Saccharomyces cerevisiae MAL32, Alpha-glucosidase MAL32

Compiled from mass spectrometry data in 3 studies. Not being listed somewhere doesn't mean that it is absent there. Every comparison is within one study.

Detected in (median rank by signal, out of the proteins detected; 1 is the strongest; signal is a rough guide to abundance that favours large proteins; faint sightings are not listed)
* yeast bread (Triticum aestivum with Saccharomyces cerevisiae)  rank 440 of 1400 (1 study)

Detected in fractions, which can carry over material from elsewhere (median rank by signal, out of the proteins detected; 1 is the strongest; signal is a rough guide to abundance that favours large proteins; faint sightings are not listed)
* cultured cells, mitochondria  rank 930 of 4100 (1 study)

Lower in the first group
* Saccharomyces cerevisiae chemostat cultures at dilution rate 0.2 per hour; nitrogen limitation (C/N 30) vs carbon limitation: 1.6x (n=2)
* Saccharomyces cerevisiae chemostat cultures at dilution rate 0.2 per hour; nitrogen limitation (C/N 50) vs carbon limitation: 2.7x (n=2)
* Saccharomyces cerevisiae chemostat cultures at dilution rate 0.2 per hour; nitrogen limitation (C/N 115) vs carbon limitation: 3.6x (n=2)
* whole-cell extract of alpha-factor G1-arrested Saccharomyces cerevisiae cells; Zeocin vs untreated, in arp8 deletion cells: 1.4x (n=3)